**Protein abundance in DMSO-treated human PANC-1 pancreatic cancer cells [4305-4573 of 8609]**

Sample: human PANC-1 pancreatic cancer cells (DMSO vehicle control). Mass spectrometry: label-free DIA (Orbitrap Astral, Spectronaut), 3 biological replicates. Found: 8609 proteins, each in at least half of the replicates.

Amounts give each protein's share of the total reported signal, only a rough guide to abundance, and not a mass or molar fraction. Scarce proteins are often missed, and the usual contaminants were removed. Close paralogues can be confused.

| gene | description | share (ppm) |
| --- | --- | --- |
| ATP6V0A1 | V-type proton ATPase 116 kDa subunit a 1 | 23 |
| EMC6 | ER membrane protein complex subunit 6 | 23 |
| CERS6 | Ceramide synthase 6 | 23 |
| STXBP2 | Syntaxin-binding protein 2 | 23 |
| LAMB2 | Laminin subunit beta-2 | 23 |
| RABAC1 | Prenylated Rab acceptor protein 1 | 23 |
| BAG5 | BAG family molecular chaperone regulator 5 | 23 |
| ZCCHC9 | Zinc finger CCHC domain-containing protein 9 | 23 |
| CBLL1 | E3 ubiquitin-protein ligase Hakai | 23 |
| DICER1 | Endoribonuclease Dicer | 23 |
| VPS37A | Vacuolar protein sorting-associated protein 37A | 23 |
| BSDC1 | BSD domain-containing protein 1 | 23 |
| MRM1 | rRNA methyltransferase 1, mitochondrial | 23 |
| PPIL3 | Peptidyl-prolyl cis-trans isomerase-like 3 | 23 |
| RIPK2 | Receptor-interacting serine/threonine-protein kinase 2 | 23 |
| LAMTOR4 | Ragulator complex protein LAMTOR4 | 23 |
| HEATR3 | HEAT repeat-containing protein 3 | 23 |
| TOR4A | Torsin-4A | 23 |
| TMEM41A | Transmembrane protein 41A | 23 |
| TMEM97 | Sigma intracellular receptor 2 | 23 |
| NSMCE3 | Non-structural maintenance of chromosomes element 3 homolog | 23 |
| NT5C3B | 7-methylguanosine phosphate-specific 5'-nucleotidase | 23 |
| GSTM1 | Glutathione S-transferase Mu 1 | 23 |
| METTL5 | rRNA N(6)-adenosine-methyltransferase METTL5 | 23 |
| ARID4B | AT-rich interactive domain-containing protein 4B | 23 |
| SRBD1 | S1 RNA-binding domain-containing protein 1 | 23 |
| PHLDB1 | Pleckstrin homology-like domain family B member 1 | 23 |
| EPPK1 | Epiplakin | 23 |
| MDK | Midkine | 23 |
| ZC3H13 | Zinc finger CCCH domain-containing protein 13 | 23 |
| EML2 | Echinoderm microtubule-associated protein-like 2 | 23 |
| ATP2B4 | Plasma membrane calcium-transporting ATPase 4 | 23 |
| GAA | Lysosomal alpha-glucosidase | 23 |
| NGRN | Neugrin | 23 |
| ZNF451 | E3 SUMO-protein ligase ZNF451 | 23 |
| FITM2 | Acyl-coenzyme A diphosphatase FITM2 | 23 |
| MRC2 | C-type mannose receptor 2 | 23 |
| ETNK1 | Ethanolamine kinase 1 | 23 |
| KCTD5 | BTB/POZ domain-containing protein KCTD5 | 23 |
| GPATCH1 | G patch domain-containing protein 1 | 23 |
| LACTB | Serine beta-lactamase-like protein LACTB, mitochondrial | 23 |
| TRIM26 | Tripartite motif-containing protein 26 | 23 |
| KIF14 | Kinesin-like protein KIF14 | 23 |
| MICOS13 | MICOS complex subunit MIC13 | 23 |
| TBC1D9B | TBC1 domain family member 9B | 23 |
| SLC7A1 | High affinity cationic amino acid transporter 1 | 23 |
| METTL25 | Probable methyltransferase-like protein 25 | 23 |
| TAOK2 | Serine/threonine-protein kinase TAO2 | 23 |
| GPALPP1 | GPALPP motifs-containing protein 1 | 23 |
| RSRC1 | Serine/Arginine-related protein 53 | 23 |
| NAPRT | Nicotinate phosphoribosyltransferase | 23 |
| INPP1 | Inositol polyphosphate 1-phosphatase | 23 |
| DHTKD1 | 2-oxoadipate dehydrogenase complex component E1 | 23 |
| ALDH5A1 | Succinate-semialdehyde dehydrogenase, mitochondrial | 23 |
| NBDY | Negative regulator of P-body association | 23 |
| RHOQ | Rho-related GTP-binding protein RhoQ | 23 |
| SMG9 | Nonsense-mediated mRNA decay factor SMG9 | 23 |
| ACBD6 | Acyl-CoA-binding domain-containing protein 6 | 23 |
| POLR3A | DNA-directed RNA polymerase III subunit RPC1 | 23 |
| PREX1 | Phosphatidylinositol 3,4,5-trisphosphate-dependent Rac exchanger 1 protein | 23 |
| PEX1 | Peroxisomal ATPase PEX1 | 23 |
| SPOUT1 | 28S rRNA (uridine-N(3))-methyltransferase | 23 |
| PLD3 | 5'-3' exonuclease PLD3 | 23 |
| NEDD4 | E3 ubiquitin-protein ligase NEDD4 | 23 |
| FLCN | Folliculin | 23 |
| WASHC2C | WASH complex subunit 2C | 23 |
| CORO6 | Coronin-6 | 23 |
| CACHD1 | VWFA and cache domain-containing protein 1 | 23 |
| KNL1 | Outer kinetochore KNL1 complex subunit KNL1 | 23 |
| UBE4B | Ubiquitin conjugation factor E4 B | 23 |
| POLR3B | DNA-directed RNA polymerase III subunit RPC2 | 23 |
| TIMP1 | Metalloproteinase inhibitor 1 | 22 |
| PHYH | Phytanoyl-CoA dioxygenase, peroxisomal | 22 |
| NOP9 | Nucleolar protein 9 | 22 |
| VPS28 | Vacuolar protein sorting-associated protein 28 homolog | 22 |
| PPOX | Protoporphyrinogen oxidase | 22 |
| NVL | Nuclear valosin-containing protein-like | 22 |
| P3H4 | Endoplasmic reticulum protein SC65 | 22 |
| ZNF687 | Zinc finger protein 687 | 22 |
| PCF11 | Pre-mRNA cleavage complex 2 protein Pcf11 | 22 |
| FBXO7 | F-box only protein 7 | 22 |
| GNPAT | Dihydroxyacetone phosphate acyltransferase | 22 |
| FAR1 | Fatty acyl-CoA reductase 1 | 22 |
| ATG13 | Autophagy-related protein 13 | 22 |
| DNPEP | Aspartyl aminopeptidase | 22 |
| SAMHD1 | Deoxynucleoside triphosphate triphosphohydrolase SAMHD1 | 22 |
| BAG1 | BAG family molecular chaperone regulator 1 | 22 |
| TTPAL | Alpha-tocopherol transfer protein-like | 22 |
| MBD3 | Methyl-CpG-binding domain protein 3 | 22 |
| AP1S2 | AP-1 complex subunit sigma-2 | 22 |
| ZNF813 | Zinc finger protein 813 | 22 |
| DMAC2 | Distal membrane-arm assembly complex protein 2 | 22 |
| HAUS7 | HAUS augmin-like complex subunit 7 | 22 |
| DDX43 | Probable ATP-dependent RNA helicase DDX43 | 22 |
| TTC38 | Tetratricopeptide repeat protein 38 | 22 |
| CHCHD5 | Coiled-coil-helix-coiled-coil-helix domain-containing protein 5 | 22 |
| GOLGA1 | Golgin subfamily A member 1 | 22 |
| PIK3C3 | Phosphatidylinositol 3-kinase catalytic subunit type 3 | 22 |
| SLAIN2 | SLAIN motif-containing protein 2 | 22 |
| TARBP1 | tRNA (guanosine(18)-2'-O)-methyltransferase TARBP1 | 22 |
| ZNF48 | Zinc finger protein 48 | 22 |
| PAAT | ATPase PAAT | 22 |
| PTS | 6-pyruvoyl tetrahydrobiopterin synthase | 22 |
| GNB4 | Guanine nucleotide-binding protein subunit beta-4 | 22 |
| PPFIBP2 | Liprin-beta-2 | 22 |
| USE1 | Vesicle transport protein USE1 | 22 |
| ZC3H7B | Zinc finger CCCH domain-containing protein 7B | 22 |
| GFM2 | Ribosome-releasing factor 2, mitochondrial | 22 |
| ORC4 | Origin recognition complex subunit 4 | 22 |
| MTR | Methionine synthase | 22 |
| RAB8B | Ras-related protein Rab-8B | 22 |
| DNAJC15 | DnaJ homolog subfamily C member 15 | 22 |
| ANAPC4 | Anaphase-promoting complex subunit 4 | 22 |
| NRP1 | Neuropilin-1 | 22 |
| RAP2C | Ras-related protein Rap-2c | 22 |
| PRMT7 | Protein arginine N-methyltransferase 7 | 22 |
| RAB11FIP1 | Rab11 family-interacting protein 1 | 22 |
| ZNF830 | Zinc finger protein 830 | 22 |
| TAF7 | Transcription initiation factor TFIID subunit 7 | 22 |
| GLG1 | Golgi apparatus protein 1 | 22 |
| DPH6 | Diphthine--ammonia ligase | 22 |
| LDLR | Low-density lipoprotein receptor | 22 |
| CASTOR2 | Cytosolic arginine sensor for mTORC1 subunit 2 | 22 |
| C17orf75 | Protein Njmu-R1 | 22 |
| RABGEF1 | Rab5 GDP/GTP exchange factor | 22 |
| PHF8 | Histone lysine demethylase PHF8 | 22 |
| STX6 | Syntaxin-6 | 22 |
| ARSB | Arylsulfatase B | 22 |
| HDAC6 | Protein deacetylase HDAC6 | 22 |
| FNBP4 | Formin-binding protein 4 | 22 |
| STK3 | Serine/threonine-protein kinase 3 | 22 |
| COG4 | Conserved oligomeric Golgi complex subunit 4 | 22 |
| CDKAL1 | Threonylcarbamoyladenosine tRNA methylthiotransferase | 22 |
| STK32C | Serine/threonine-protein kinase 32C | 22 |
| FADS2 | Acyl-CoA 6-desaturase | 22 |
| EIF4E2 | Eukaryotic translation initiation factor 4E type 2 | 22 |
| ZNF609 | Zinc finger protein 609 | 22 |
| KLHL4 | Kelch-like protein 4 | 22 |
| SBNO1 | Protein strawberry notch homolog 1 | 22 |
| FDFT1 | Squalene synthase | 22 |
| STX18 | Syntaxin-18 | 22 |
| ODR4 | Protein odr-4 homolog | 22 |
| LRSAM1 | E3 ubiquitin-protein ligase LRSAM1 | 22 |
| MRPL42 | Large ribosomal subunit protein mL42 | 22 |
| TAF10 | Transcription initiation factor TFIID subunit 10 | 22 |
| UBE2J1 | Ubiquitin-conjugating enzyme E2 J1 | 22 |
| NEDD4L | E3 ubiquitin-protein ligase NEDD4-like | 22 |
| MSH3 | DNA mismatch repair protein Msh3 | 22 |
| VMP1 | Vacuole membrane protein 1 | 22 |
| SSNA1 | Microtubule nucleation factor SSNA1 | 22 |
| TSPYL1 | Testis-specific Y-encoded-like protein 1 | 22 |
| RHBDD2 | Rhomboid domain-containing protein 2 | 22 |
| GOSR2 | Golgi SNAP receptor complex member 2 | 22 |
| JUP | Junction plakoglobin | 22 |
| GPS2 | G protein pathway suppressor 2 | 22 |
| PPP1R11 | E3 ubiquitin-protein ligase PPP1R11 | 22 |
| MIS12 | Protein MIS12 homolog | 22 |
| CHST14 | Carbohydrate sulfotransferase 14 | 22 |
| TSPAN4 | Tetraspanin-4 | 22 |
| DFFB | DNA fragmentation factor subunit beta | 22 |
| NSUN4 | 5-cytosine rRNA methyltransferase NSUN4 | 21 |
| NAB2 | NGFI-A-binding protein 2 | 21 |
| CASC3 | Protein CASC3 | 21 |
| DDX11L8 | Putative ATP-dependent DNA helicase DDX11-like protein 8 | 21 |
| YJU2 | Splicing factor YJU2 | 21 |
| JMJD1C | Probable JmjC domain-containing histone demethylation protein 2C | 21 |
| TMEM30A | Cell cycle control protein 50A | 21 |
| COA3 | Cytochrome c oxidase assembly factor 3 homolog, mitochondrial | 21 |
| TRRAP | Transformation/transcription domain-associated protein | 21 |
| NCAPH2 | Condensin-2 complex subunit H2 | 21 |
| BOD1 | Biorientation of chromosomes in cell division protein 1 | 21 |
| RBM33 | RNA-binding protein 33 | 21 |
| BORCS7 | BLOC-1-related complex subunit 7 | 21 |
| PRDM11 | PR domain-containing protein 11 | 21 |
| GET1 | Guided entry of tail-anchored proteins factor 1 | 21 |
| TRAM1 | Translocating chain-associated membrane protein 1 | 21 |
| RBMXL1 | RNA binding motif protein, X-linked-like-1 | 21 |
| WHAMM | WASP homolog-associated protein with actin, membranes and microtubules | 21 |
| TRIM11 | E3 ubiquitin-protein ligase TRIM11 | 21 |
| GTF2E1 | General transcription factor IIE subunit 1 | 21 |
| URB1 | Nucleolar pre-ribosomal-associated protein 1 | 21 |
| GLRX2 | Glutaredoxin-2, mitochondrial | 21 |
| AFG2B | ATPase family gene 2 protein homolog B | 21 |
| NOMO1 | BOS complex subunit NOMO1 | 21 |
| KMT2B | Histone-lysine N-methyltransferase 2B | 21 |
| XPC | DNA repair protein complementing XP-C cells | 21 |
| HPS3 | BLOC-2 complex member HPS3 | 21 |
| NCAPD3 | Condensin-2 complex subunit D3 | 21 |
| MED13L | Mediator of RNA polymerase II transcription subunit 13-like | 21 |
| TSR2 | Pre-rRNA-processing protein TSR2 homolog | 21 |
| TACC1 | Transforming acidic coiled-coil-containing protein 1 | 21 |
| FNTB | Protein farnesyltransferase subunit beta | 21 |
| FADS1 | Acyl-CoA (8-3)-desaturase | 21 |
| TAF5 | Transcription initiation factor TFIID subunit 5 | 21 |
| MAGOH | Protein mago nashi homolog | 21 |
| STARD7 | StAR-related lipid transfer protein 7, mitochondrial | 21 |
| ANK1 | Ankyrin-1 | 21 |
| ADAM17 | Disintegrin and metalloproteinase domain-containing protein 17 | 21 |
| YIPF4 | Protein YIPF4 | 21 |
| TOM1 | Target of Myb1 membrane trafficking protein | 21 |
| LRRC8C | Volume-regulated anion channel subunit LRRC8C | 21 |
| WIZ | Protein Wiz | 21 |
| ACSL1 | Long-chain-fatty-acid--CoA ligase 1 | 21 |
| FAM241B | Protein FAM241B | 21 |
| SLC12A2 | Solute carrier family 12 member 2 | 21 |
| CPNE2 | Copine-2 | 21 |
| SLX4 | Structure-specific endonuclease subunit SLX4 | 21 |
| BORCS6 | BLOC-1-related complex subunit 6 | 21 |
| ZNF217 | Zinc finger protein 217 | 21 |
| CCNB2 | G2/mitotic-specific cyclin-B2 | 21 |
| GGA1 | ADP-ribosylation factor-binding protein GGA1 | 21 |
| AHDC1 | Transcription factor Gibbin | 21 |
| CNOT10 | CCR4-NOT transcription complex subunit 10 | 21 |
| SLC33A1 | Acetyl-coenzyme A transporter 1 | 21 |
| G6PC3 | Glucose-6-phosphatase 3 | 21 |
| WDR45B | WD repeat domain phosphoinositide-interacting protein 3 | 21 |
| URB2 | Unhealthy ribosome biogenesis protein 2 homolog | 21 |
| RMI1 | RecQ-mediated genome instability protein 1 | 21 |
| SSH1 | Protein phosphatase Slingshot homolog 1 | 21 |
| BOLA1 | BolA-like protein 1 | 21 |
| RNF220 | E3 ubiquitin-protein ligase RNF220 | 21 |
| CASP2 | Caspase-2 | 21 |
| CDK5RAP2 | CDK5 regulatory subunit-associated protein 2 | 21 |
| ZMYM4 | Zinc finger MYM-type protein 4 | 21 |
| NDUFS7 | NADH dehydrogenase [ubiquinone] iron-sulfur protein 7, mitochondrial | 21 |
| UQCC1 | Ubiquinol-cytochrome c reductase complex assembly factor 1 | 21 |
| TRAPPC12 | Trafficking protein particle complex subunit 12 | 21 |
| CADM1 | Cell adhesion molecule 1 | 21 |
| TTC9C | Tetratricopeptide repeat protein 9C | 21 |
| NFYC | Nuclear transcription factor Y subunit gamma | 21 |
| IRF2BP1 | Interferon regulatory factor 2-binding protein 1 | 21 |
| CERS5 | Ceramide synthase 5 | 21 |
| USF2 | Upstream stimulatory factor 2 | 21 |
| ANKMY2 | Ankyrin repeat and MYND domain-containing protein 2 | 21 |
| FAM32A | Protein FAM32A | 21 |
| ALG6 | Dolichyl pyrophosphate Man9GlcNAc2 alpha-1,3-glucosyltransferase | 21 |
| TRAPPC14 | Trafficking protein particle complex subunit 14 | 21 |
| HIRA | Protein HIRA | 21 |
| ALAS1 | 5-aminolevulinate synthase, non-specific, mitochondrial | 21 |
| RAB12 | Ras-related protein Rab-12 | 21 |
| TRAFD1 | TRAF-type zinc finger domain-containing protein 1 | 21 |
| KDELR2 | ER lumen protein-retaining receptor 2 | 21 |
| FAM210A | Protein FAM210A | 21 |
| ZFAND5 | AN1-type zinc finger protein 5 | 21 |
| TIMM10 | Mitochondrial import inner membrane translocase subunit Tim10 | 21 |
| CSGALNACT2 | Chondroitin sulfate N-acetylgalactosaminyltransferase 2 | 21 |
| METTL2B | tRNA N(3)-cytidine methyltransferase METTL2B | 21 |
| PTDSS1 | Phosphatidylserine synthase 1 | 21 |
| C7orf25 | UPF0415 protein C7orf25 | 21 |
| ARFRP1 | ADP-ribosylation factor-related protein 1 | 21 |
| NDUFA12 | NADH dehydrogenase [ubiquinone] 1 alpha subcomplex subunit 12 | 21 |
| TIMELESS | Protein timeless homolog | 21 |
| AMD1 | S-adenosylmethionine decarboxylase proenzyme | 21 |
| MEA1 | Male-enhanced antigen 1 | 21 |
| POGZ | Pogo transposable element with ZNF domain | 21 |
| ARPIN | Arpin | 21 |
| SMG8 | Nonsense-mediated mRNA decay factor SMG8 | 21 |
| TARS2 | Threonine--tRNA ligase, mitochondrial | 21 |
| GLB1 | Beta-galactosidase | 21 |
| FERMT1 | Fermitin family homolog 1 | 21 |
| FAM83H | Protein FAM83H | 21 |
| ARHGEF28 | Rho guanine nucleotide exchange factor 28 | 21 |
| DDX28 | Probable ATP-dependent RNA helicase DDX28 | 21 |
| SURF6 | Surfeit locus protein 6 | 21 |
| CENPS | Centromere protein S | 21 |
| RBM15 | RNA-binding protein 15 | 21 |
| SOBP | Sine oculis-binding protein homolog | 21 |
| TNK1 | Non-receptor tyrosine-protein kinase TNK1 | 21 |
| TNRC6B | Trinucleotide repeat-containing gene 6B protein | 21 |